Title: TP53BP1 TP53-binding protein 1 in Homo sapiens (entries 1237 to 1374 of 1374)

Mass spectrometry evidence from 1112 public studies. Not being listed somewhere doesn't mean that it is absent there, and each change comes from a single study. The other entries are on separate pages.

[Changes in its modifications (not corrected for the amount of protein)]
S771 phosphorylation (Q12888): okadaic acid vs untreated — human retinal pigment epithelial cells — 2.3-fold higher (n=3)
S771 phosphorylation (Q12888): DYRK1B-SFB overexpression (doxycycline, 36 h) vs DYRK1B control line — human RPE1 epithelial cells — 4.5-fold lower (n=2)
S771 phosphorylation (Q12888): MRTX1257 (72 h) vs DMSO — human SW837 colorectal cancer cells — 1.6-fold lower (n=4)
S771 phosphorylation (Q12888): ionizing irradiation vs untreated, urea lysis — human U2OS osteosarcoma cells — 2.7-fold lower (n=3)
S771 phosphorylation (Q12888): ionizing irradiation vs untreated, RNA-Bee lysis — human U2OS osteosarcoma cells — 3.3-fold lower (n=3)
S78 phosphorylation (Q12888): vvDD-IL2 vaccinia virus infection vs mock — human PANC-1 pancreatic carcinoma cells — 1.5-fold higher (n=4)
S784 phosphorylation (Q12888): MRTX1257 (24 h) vs DMSO — human MIA PaCa-2 pancreatic cancer cells — 1.6-fold higher (n=4)
S784 phosphorylation (Q12888): MRTX1257 (24 h) vs DMSO — human SW837 colorectal cancer cells — 1.3-fold higher (n=4)
S809 phosphorylation (Q12888): activation for 6 h vs unstimulated — human Jurkat T cells — 1.9-fold lower (n=3)
S809 phosphorylation (Q12888): cisplatin for 24 h vs untreated, V5 control cells — human OVCAR5 ovarian cancer cells — 2.2-fold lower (n=4)
S809 phosphorylation (Q12888): cisplatin for 24 h vs untreated, V5-CT45 cells — human OVCAR5 ovarian cancer cells — 2.5-fold lower (n=4)
S809 phosphorylation (Q12888): copanlisib plus subasumstat (24 h) vs vehicle control (24 h) — human pancreatic ductal adenocarcinoma cells — 1.6-fold lower (n=3)
S809 phosphorylation (Q12888): kinase-dead DYRK1A(K188R)-SFB vs wild-type DYRK1A-SFB overexpression — human RPE-1 retinal pigment epithelial cells — 1.5-fold higher (n=4)
S809 phosphorylation (Q12888): MRTX1257 (24 h) vs DMSO — human SW837 colorectal cancer cells — 1.7-fold lower (n=4)
S830 phosphorylation (Q12888): copanlisib plus subasumstat (24 h) vs vehicle control (24 h) — human pancreatic ductal adenocarcinoma cells — 1.7-fold higher (n=3)
S831 phosphorylation (Q12888): CT45 siRNA vs control siRNA, untreated — human 59M ovarian cancer cells — 2.8-fold higher (n=4)
S831 phosphorylation (Q12888): MRTX1257 (24 h) vs DMSO — human NCI-H358 lung cancer cells — 1.5-fold higher (n=4)
S831 phosphorylation (Q12888): MRTX1257 (24 h) vs DMSO — human MIA PaCa-2 pancreatic cancer cells — 1.5-fold higher (n=4)
S831 phosphorylation (Q12888): copanlisib plus subasumstat (24 h) vs vehicle control (24 h) — human pancreatic ductal adenocarcinoma cells — 1.7-fold higher (n=3)
S831 phosphorylation (Q12888): 2 µM rosiglitazone vs solvent control — differentiated human SGBS adipocytes at day 12 — 1.7-fold lower (n=4)
S831 phosphorylation (Q12888): MRTX1257 (24 h) vs DMSO — human SW837 colorectal cancer cells — 1.4-fold higher (n=4)
S831 phosphorylation (Q12888): 10 µM ALGERNON (72 h) vs untreated — human U251 glioblastoma cells — 2.2-fold lower (n=4)
S831 phosphorylation (Q12888): ionizing irradiation vs untreated, urea lysis — human U2OS osteosarcoma cells — 3.2-fold higher (n=3)
S831 phosphorylation (Q12888): ionizing irradiation vs untreated, RNA-Bee lysis — human U2OS osteosarcoma cells — 2.8-fold higher (n=3)
S834 phosphorylation (Q12888): DYRK1B-SFB overexpression (doxycycline, 36 h) vs DYRK1B control line — human RPE1 epithelial cells — 1.8-fold higher (n=2)
S834 phosphorylation (Q12888): ionizing irradiation vs untreated, urea lysis — human U2OS osteosarcoma cells — 12-fold higher (n=3)
S834 phosphorylation (Q12888): ionizing irradiation vs untreated, RNA-Bee lysis — human U2OS osteosarcoma cells — 15-fold higher (n=3)
S862 phosphorylation (Q12888): PIM3 overexpression vs control — human liver cancer cells — 1.8-fold higher (n=3)
S862 phosphorylation (Q12888): vvDD-IL2 vaccinia virus infection vs mock — human PANC-1 pancreatic carcinoma cells — 1.5-fold lower (n=4)
S862 phosphorylation (Q12888): copanlisib (24 h) vs vehicle control (24 h) — human pancreatic ductal adenocarcinoma cells — 1.9-fold lower (n=3)
S862 phosphorylation (Q12888): copanlisib plus subasumstat (24 h) vs vehicle control (24 h) — human pancreatic ductal adenocarcinoma cells — 1.9-fold lower (n=3)
S862 phosphorylation (Q12888): USP7 inhibitor (2 h) vs untreated — human retinal pigment epithelial cells — 1.5-fold lower (n=3)
S862 phosphorylation (Q12888): USP7 inhibitor (4 h) vs untreated — human retinal pigment epithelial cells — 2-fold lower (n=2)
S862 phosphorylation (Q12888): okadaic acid vs untreated — human retinal pigment epithelial cells — 1.3-fold lower (n=3)
S862 phosphorylation (Q12888): DYRK1B-SFB overexpression (doxycycline, 36 h) vs DYRK1B control line — human RPE1 epithelial cells — 1.4-fold lower (n=2)
S862 phosphorylation (Q12888): DYRK1A(WT)-SFB overexpression vs parental — human RPE-1 retinal pigment epithelial cells — 2.3-fold lower (n=4)
S862 phosphorylation (Q12888): kinase-dead DYRK1A(K188R)-SFB vs wild-type DYRK1A-SFB overexpression — human RPE-1 retinal pigment epithelial cells — 2.2-fold higher (n=4)
S877 phosphorylation (Q12888): cisplatin for 24 h vs untreated, V5 control cells — human OVCAR5 ovarian cancer cells — quantified only in V5 untreated (n=4)
S894 phosphorylation (Q12888): 10% serum (10 min) vs untreated — human cardiac myocytes (HCM) in culture — 9.7-fold higher (n=4)
S894 phosphorylation (Q12888): 10% serum (10 min) vs untreated — human HaCaT cells — 9.3-fold higher (n=4)
S975 phosphorylation (Q12888): SARS-CoV-2 infection (24 h) vs mock — human A549-ACE2 cells — 2-fold lower (n=3)
S975 phosphorylation (Q12888): MRTX1257 (24 h) vs DMSO — human MIA PaCa-2 pancreatic cancer cells — 1.6-fold lower (n=4)
S975 phosphorylation (Q12888): vvDD-IL2 vaccinia virus infection vs mock — human PANC-1 pancreatic carcinoma cells — 1.7-fold lower (n=4)
S975 phosphorylation (Q12888): DYRK1A(WT)-SFB overexpression vs parental — human RPE-1 retinal pigment epithelial cells — 1.9-fold lower (n=4)
S975 phosphorylation (Q12888): kinase-dead DYRK1A(K188R)-SFB vs wild-type DYRK1A-SFB overexpression — human RPE-1 retinal pigment epithelial cells — 2.6-fold higher (n=4)
S975 phosphorylation (Q12888): 4 days vs 0 min of differentiation — human pluripotent stem cells differentiating into cerebral organoids — 1.4-fold higher (n=4)
S993 phosphorylation (Q12888): MRTX1257 (24 h) vs DMSO — human NCI-H358 lung cancer cells — 1.9-fold higher (n=4)
S993 phosphorylation (Q12888): MRTX1257 (24 h) vs DMSO — human MIA PaCa-2 pancreatic cancer cells — 1.4-fold higher (n=4)
S993 phosphorylation (Q12888): vvDD-IL2 vaccinia virus infection vs mock — human PANC-1 pancreatic carcinoma cells — 1.8-fold higher (n=4)
S993 phosphorylation (Q12888): copanlisib (24 h) vs vehicle control (24 h) — human pancreatic ductal adenocarcinoma cells — 2-fold higher (n=3)
S993 phosphorylation (Q12888): copanlisib plus subasumstat (24 h) vs vehicle control (24 h) — human pancreatic ductal adenocarcinoma cells — 2-fold higher (n=3)
S993 phosphorylation (Q12888): USP7 inhibitor (2 h) vs untreated — human retinal pigment epithelial cells — 1.6-fold higher (n=3)
S993 phosphorylation (Q12888): USP7 inhibitor (4 h) vs untreated — human retinal pigment epithelial cells — 2.3-fold higher (n=2)
S999 phosphorylation (Q12888): DYRK1A(WT)-SFB overexpression vs parental — human RPE-1 retinal pigment epithelial cells — 1.8-fold lower (n=4)
S999 phosphorylation (Q12888): kinase-dead DYRK1A(K188R)-SFB vs wild-type DYRK1A-SFB overexpression — human RPE-1 retinal pigment epithelial cells — 1.6-fold higher (n=4)
S999 phosphorylation (Q12888): ionizing irradiation vs untreated, urea lysis — human U2OS osteosarcoma cells — 5.1-fold higher (n=3)
T1056 phosphorylation (Q12888): 30 min anti-IgM stimulation vs unstimulated, both with DMSO solvent — human BL-2 Burkitt lymphoma cells — 1.4-fold higher (n=2)
T1056 phosphorylation (Q12888): 10% serum (10 min) vs untreated — human cardiac myocytes (HCM) in culture — 1.7-fold higher (n=4)
T1056 phosphorylation (Q12888): VEGFA (15 min) vs untreated — human coronary artery endothelial cells in culture — 3.2-fold higher (n=4)
T1056 phosphorylation (Q12888): 10% serum (10 min) vs untreated — human DLD-1 cells — 1.8-fold higher (n=4)
T1056 phosphorylation (Q12888): 10% serum (10 min) vs untreated — human HaCaT cells — 2.3-fold higher (n=4)
T1056 phosphorylation (Q12888): Salmonella infection (30 min) vs uninfected — human HCT116 cells — 1.5-fold higher (n=3)
T1056 phosphorylation (Q12888): activation for 18 h vs unstimulated — human Jurkat T cells — 1.7-fold higher (n=3)
T1056 phosphorylation (Q12888): FGF4 (1 h) vs untreated — human MCF-7 breast cancer cells — 2.4-fold higher (n=3)
T1056 phosphorylation (Q12888): 10% serum (10 min) vs untreated — human ML-1 cells — 1.6-fold higher (n=4)
T1056 phosphorylation (Q12888): cisplatin for 24 h vs untreated, V5 control cells — human OVCAR5 ovarian cancer cells — 1.9-fold lower (n=4)
T1056 phosphorylation (Q12888): cisplatin for 24 h vs untreated, V5-CT45 cells — human OVCAR5 ovarian cancer cells — 2-fold lower (n=4)
T1056 phosphorylation (Q12888): copanlisib plus subasumstat (24 h) vs vehicle control (24 h) — human pancreatic ductal adenocarcinoma cells — 1.6-fold higher (n=3)
T1056 phosphorylation (Q12888): ZNF217 knockout vs wild type — human RC-K8 lymphoma cell clones — 1.5-fold higher (n=4)
T1056 phosphorylation (Q12888): differentiated adipocytes (solvent) vs preadipocytes — differentiated human SGBS adipocytes at day 12 vs human SGBS preadipocytes — 2.7-fold lower (n=4)
T1056 phosphorylation (Q12888): SCF (8 min) vs untreated — human skin-derived mast cells cultured from skin — 4.1-fold higher (n=3)
T1056 phosphorylation (Q12888): SCF (30 min) vs untreated — human skin-derived mast cells cultured from skin — 3.2-fold higher (n=3)
T1056 phosphorylation (Q12888): SCF (8 min) vs untreated — human skin-derived mast cells cultured from foreskin tissue — 4.1-fold higher (n=3)
T1056 phosphorylation (Q12888): SCF (30 min) vs untreated — human skin-derived mast cells cultured from foreskin tissue — 3.2-fold higher (n=3)
T1056 phosphorylation (Q12888): 4 days vs 0 min of differentiation — human pluripotent stem cells differentiating into cerebral organoids — 1.4-fold higher (n=4)
T1056 phosphorylation (Q12888): 8 days vs 0 min of differentiation — human pluripotent stem cells differentiating into cerebral organoids — 1.6-fold higher (n=4)
T1214 phosphorylation (Q12888): monkeypox virus infection (24 h) vs mock — human foreskin fibroblast HFF-1 cells — 3.1-fold lower (n=5)
T1214 phosphorylation (Q12888): ionizing irradiation vs untreated, urea lysis — human U2OS osteosarcoma cells — 4.5-fold higher (n=3)
T1214 phosphorylation (Q12888): ionizing irradiation vs untreated, RNA-Bee lysis — human U2OS osteosarcoma cells — 2.7-fold higher (n=3)
T1214 phosphorylation (Q12888): 10 uM doxorubicin for 60 min vs untreated, control siRNA — nuclear fraction of human U2OS osteosarcoma cells — 8.7-fold higher (n=2)
T1344 phosphorylation (Q12888): 10% serum (10 min) vs untreated — human cardiac myocytes (HCM) in culture — 8.1-fold lower (n=4)
T1609 phosphorylation (Q12888): 10% serum (10 min) vs untreated — human BT-474 cells — 2.1-fold higher (n=4)
T1609 phosphorylation (Q12888): 10% serum (10 min) vs untreated — human cardiac myocytes (HCM) in culture — 7.9-fold higher (n=4)
T1609 phosphorylation (Q12888): 10% serum (10 min) vs untreated — human DLD-1 cells — 3.3-fold higher (n=4)
T1609 phosphorylation (Q12888): MRTX1257 (24 h) vs DMSO — human NCI-H358 lung cancer cells — 1.3-fold lower (n=4)
T1609 phosphorylation (Q12888): 10% serum (10 min) vs untreated — human ML-1 cells — 1.6-fold higher (n=4)
T1609 phosphorylation (Q12888): vvDD-IL2 vaccinia virus infection vs mock — human PANC-1 pancreatic carcinoma cells — 1.8-fold lower (n=4)
T1638 phosphorylation (Q12888): 10% serum (10 min) vs untreated — human BT-474 cells — 14-fold higher (n=4)
T1638 phosphorylation (Q12888): 10% serum (10 min) vs untreated — human DLD-1 cells — 22-fold higher (n=4)
T1638 phosphorylation (Q12888): cisplatin for 24 h vs untreated, V5-CT45 cells — human OVCAR5 ovarian cancer cells — quantified only in CT45 cisplatin 24h (n=4)
T1638 phosphorylation (Q12888): kinase-dead DYRK1A(K188R)-SFB vs wild-type DYRK1A-SFB overexpression — human RPE-1 retinal pigment epithelial cells — 1.3-fold higher (n=4)
T1638 phosphorylation (Q12888): SCF (30 min) vs untreated — human skin-derived mast cells cultured from skin — 2.8-fold higher (n=3)
T1638 phosphorylation (Q12888): SCF (30 min) vs untreated — human skin-derived mast cells cultured from foreskin tissue — 2.8-fold higher (n=3)
T1648 phosphorylation (Q12888): MRTX1257 (24 h) vs DMSO — human NCI-H358 lung cancer cells — 2.8-fold lower (n=4)
T1648 phosphorylation (Q12888): 10% serum (10 min) vs untreated — human MIA PaCa-2 cells — 61-fold lower (n=4)
T1648 phosphorylation (Q12888): vvDD-IL2 vaccinia virus infection vs mock — human PANC-1 pancreatic carcinoma cells — 1.4-fold lower (n=4)
T1648 phosphorylation (Q12888): DYRK1B-SFB overexpression (doxycycline, 36 h) vs DYRK1B control line — human RPE1 epithelial cells — 1.4-fold lower (n=2)
T1648 phosphorylation (Q12888): MRTX1257 (24 h) vs DMSO — human SW837 colorectal cancer cells — 1.5-fold lower (n=4)
T1672 phosphorylation (Q12888): vvDD-IL2 vaccinia virus infection vs mock — human PANC-1 pancreatic carcinoma cells — 1.3-fold higher (n=4)
T1756 phosphorylation (Q12888): CT45 siRNA vs control siRNA, carboplatin — human 59M ovarian cancer cells — 2.8-fold higher (n=4)
T1756 phosphorylation (Q12888): cisplatin for 24 h vs untreated, V5-CT45 cells — human OVCAR5 ovarian cancer cells — 5.3-fold higher (n=4)
T1756 phosphorylation (Q12888): 10 µM ALGERNON (72 h) vs untreated — human U251 glioblastoma cells — 1.7-fold lower (n=4)
T205 phosphorylation (Q12888): 10% serum (10 min) vs untreated — human HepG2 cells — 27-fold lower (n=4)
T302 phosphorylation (Q12888): copanlisib plus subasumstat (24 h) vs vehicle control (24 h) — human pancreatic ductal adenocarcinoma cells — 2-fold higher (n=3)
T302 phosphorylation (Q12888): 10 µM ALGERNON (72 h) vs untreated — human U251 glioblastoma cells — 2.4-fold lower (n=4)
T321 phosphorylation (Q12888): 10% serum (10 min) vs untreated — human cardiac myocytes (HCM) in culture — 2.1-fold lower (n=4)
T321 phosphorylation (Q12888): MRTX1257 (24 h) vs DMSO — human NCI-H358 lung cancer cells — 1.6-fold higher (n=4)
T321 phosphorylation (Q12888): 10% serum (10 min) vs untreated — human HaCaT cells — 470-fold lower (n=4)
T321 phosphorylation (Q12888): MRTX1257 (24 h) vs DMSO — human MIA PaCa-2 pancreatic cancer cells — 1.7-fold higher (n=4)
T321 phosphorylation (Q12888): copanlisib (24 h) vs vehicle control (24 h) — human pancreatic ductal adenocarcinoma cells — 2.2-fold higher (n=3)
T321 phosphorylation (Q12888): copanlisib plus subasumstat (24 h) vs vehicle control (24 h) — human pancreatic ductal adenocarcinoma cells — 2.2-fold higher (n=3)
T321 phosphorylation (Q12888): MRTX1257 (24 h) vs DMSO — human SW837 colorectal cancer cells — 1.4-fold higher (n=4)
T357 phosphorylation (Q12888): 8 days vs 0 min of differentiation — human pluripotent stem cells differentiating into cerebral organoids — 1.3-fold higher (n=4)
T509 phosphorylation (Q12888): vvDD-IL2 vaccinia virus infection vs mock — human PANC-1 pancreatic carcinoma cells — 1.3-fold higher (n=4)
T543 phosphorylation (Q12888): copanlisib plus subasumstat (24 h) vs vehicle control (24 h) — human pancreatic ductal adenocarcinoma cells — 1.6-fold higher (n=3)
T543 phosphorylation (Q12888): okadaic acid vs untreated — human retinal pigment epithelial cells — 2.7-fold higher (n=3)
T543 phosphorylation (Q12888): ionizing irradiation vs untreated, RNA-Bee lysis — human U2OS osteosarcoma cells — 3.9-fold higher (n=3)
T548 phosphorylation (Q12888): okadaic acid vs untreated — human retinal pigment epithelial cells — 1.5-fold lower (n=3)
T548 phosphorylation (Q12888): 4 days vs 0 min of differentiation — human pluripotent stem cells differentiating into cerebral organoids — 1.7-fold higher (n=4)
T548 phosphorylation (Q12888): 8 days vs 0 min of differentiation — human pluripotent stem cells differentiating into cerebral organoids — 1.9-fold higher (n=4)
T593 phosphorylation (Q12888): 10% serum (10 min) vs untreated — human HaCaT cells — 5.7-fold higher (n=4)
T593 phosphorylation (Q12888): 10% serum (10 min) vs untreated — human ML-1 cells — 5.3-fold higher (n=4)
T593 phosphorylation (Q12888): vvDD-IL2 vaccinia virus infection vs mock — human PANC-1 pancreatic carcinoma cells — 3.4-fold higher (n=4)
T593 phosphorylation (Q12888): copanlisib plus subasumstat (24 h) vs vehicle control (24 h) — human pancreatic ductal adenocarcinoma cells — 2.7-fold higher (n=3)
T670 phosphorylation (Q12888): copanlisib plus subasumstat (24 h) vs vehicle control (24 h) — human pancreatic ductal adenocarcinoma cells — 2.3-fold higher (n=3)
T855 phosphorylation (Q12888): MRTX1257 (24 h) vs DMSO — human MIA PaCa-2 pancreatic cancer cells — 2-fold higher (n=4)
T855 phosphorylation (Q12888): cisplatin for 24 h vs untreated, V5 control cells — human OVCAR5 ovarian cancer cells — quantified only in V5 cisplatin 24h (n=4)
T855 phosphorylation (Q12888): 10 µM L41 (72 h) vs untreated — human U251 glioblastoma cells — 1.8-fold higher (n=4)
T855 phosphorylation (Q12888): ionizing irradiation vs untreated, urea lysis — human U2OS osteosarcoma cells — 11-fold higher (n=3)
T855 phosphorylation (Q12888): ionizing irradiation vs untreated, RNA-Bee lysis — human U2OS osteosarcoma cells — 12-fold higher (n=3)
T859 phosphorylation (Q12888): cisplatin for 24 h vs untreated, V5-CT45 cells — human OVCAR5 ovarian cancer cells — 2.2-fold higher (n=4)
T922 phosphorylation (Q12888): 30 min anti-IgM stimulation vs unstimulated, both with DMSO solvent — human BL-2 Burkitt lymphoma cells — 1.4-fold lower (n=2)
T922 phosphorylation (Q12888): MRTX1257 (24 h) vs DMSO — human NCI-H358 lung cancer cells — 1.7-fold higher (n=4)
T922 phosphorylation (Q12888): DYRK1B-SFB overexpression (doxycycline, 36 h) vs DYRK1B control line — human RPE1 epithelial cells — 2-fold higher (n=2)
T922 phosphorylation (Q12888): DYRK1A(WT)-SFB overexpression vs parental — human RPE-1 retinal pigment epithelial cells — 2.4-fold higher (n=4)
T922 phosphorylation (Q12888): kinase-dead DYRK1A(K188R)-SFB vs wild-type DYRK1A-SFB overexpression — human RPE-1 retinal pigment epithelial cells — 2.4-fold lower (n=4)
T922 phosphorylation (Q12888): SCF (30 min) vs untreated — human skin-derived mast cells cultured from skin — 1.6-fold lower (n=3)
T922 phosphorylation (Q12888): SCF (30 min) vs untreated — human skin-derived mast cells cultured from foreskin tissue — 1.6-fold lower (n=3)